Serum metabolites after a 16-hour fast versus the fed state in aged male mice overexpressing SIRT1 and SIRT6

Serum was collected from the facial vein of 15-month-old male mice carrying transgenes that overexpress both SIRT1 and SIRT6, NAD+-dependent deacylases that respond to nutrient availability and have been linked to healthspan and lifespan. The same animals were sampled in the fed state and after an overnight 16-hour fast. Small polar metabolites were measured by gas chromatography–time-of-flight mass spectrometry after derivatization.

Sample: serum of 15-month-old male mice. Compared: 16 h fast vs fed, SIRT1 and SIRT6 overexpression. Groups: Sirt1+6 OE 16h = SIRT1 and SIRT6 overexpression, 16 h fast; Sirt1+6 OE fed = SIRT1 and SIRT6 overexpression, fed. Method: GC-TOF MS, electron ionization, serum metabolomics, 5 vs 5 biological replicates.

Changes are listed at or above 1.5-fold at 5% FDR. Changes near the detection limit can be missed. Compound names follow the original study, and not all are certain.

Of 129 compounds tested, 2 were higher and 2 lower in “Sirt1+6 OE 16h” than in “Sirt1+6 OE fed”.

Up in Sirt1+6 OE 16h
3-Hydroxybutyric acid: 5.3-fold; N-Acetylglycine: 3.3-fold.

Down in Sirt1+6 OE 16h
Gluconic acid: 3.9-fold; Hydrocinnamic acid: 2.8-fold.

The rise in 3-hydroxybutyric acid is the expected ketogenic response to prolonged fasting, as the liver turns fatty acids into ketone bodies. Hydrocinnamic acid is largely produced by gut bacteria from dietary aromatic amino acids, so its fall fits reduced food intake. Fed and fasted samples come from the same mice.